**Pseudomonas putida Phosphomannomutase/phosphoglucomutase (algC) [Q88C93]**

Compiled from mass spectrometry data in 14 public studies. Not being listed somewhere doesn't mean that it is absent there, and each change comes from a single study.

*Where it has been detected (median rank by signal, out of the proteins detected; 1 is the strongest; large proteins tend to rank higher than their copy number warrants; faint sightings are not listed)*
* cultured cells; rank 750 of 2000 (14 studies, middle half 640 to 830)

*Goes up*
* isoprenol vs no isoprenol, in Pseudomonas putida KT2440 strain HGL0496 cultured in M9 glucose medium: 1.9× (n=3)
* 0.2 mM NaF vs no NaF in crcB deletion, in Pseudomonas putida KT2440 cells in early exponential growth: 2.7× (n=3)

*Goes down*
* gacA deletion vs parent strain, in engineered Pseudomonas putida KT2440 strain 2162 cells: 2.9× (n=4)
* isoprenol vs no isoprenol, in Pseudomonas putida KT2440 strain HGL0638 cultured in M9 glucose medium: 1.5× (n=3)
* evolved strain LSM1 vs parental strain JE3692, both in glucose minimal medium, in cells of engineered Pseudomonas putida KT2440 strains: 1.6× (n=4)
* 24 h vs 8 h in deepwell plates, in Pseudomonas putida KT2440 engineered strain 2595: 2× (n=3)
* 48 h vs 8 h in deepwell plates, in Pseudomonas putida KT2440 engineered strain 2595: 2.2× (n=3)
* 24 h vs 8 h in tubes, in Pseudomonas putida KT2440 engineered strain 2595: 1.8× (n=3)
* CRISPRi of PP_0813, PP_0814 vs control strain, in Pseudomonas putida KT2440 isoprenol-producing CRISPRi strains: 3.5× (n=3)
* CRISPRi PP_0368+PP_0528+PP_0812 vs control strain, in Pseudomonas putida KT2440 CRISPRi strains engineered for isoprenol production: 2.7× (n=3)
* CRISPRi PP_0368+PP_0751+PP_0812+PP_0815 vs control strain, in Pseudomonas putida KT2440 CRISPRi strains engineered for isoprenol production: 1.5× (n=3)
* CRISPRi PP_0368+PP_0751+PP_0812 vs control strain, in Pseudomonas putida KT2440 CRISPRi strains engineered for isoprenol production: 1.8× (n=3)
* CRISPRi PP_0368+PP_0812+PP_0813+PP_0815 vs control strain, in Pseudomonas putida KT2440 CRISPRi strains engineered for isoprenol production: 1.5× (n=3); this study has 9 more such comparisons
* acetate-evolved clone vs parental strain, both grown in 100 mM acetate, in genome-reduced Pseudomonas putida KT2440 SEM1.4 cells grown on acetate minimal medium: 13× (n=4)
* gacA E197K and fabB L77P double mutant vs parental strain, both grown in 100 mM acetate, in genome-reduced Pseudomonas putida KT2440 SEM1.4 cells grown on acetate minimal medium: 8× (n=4)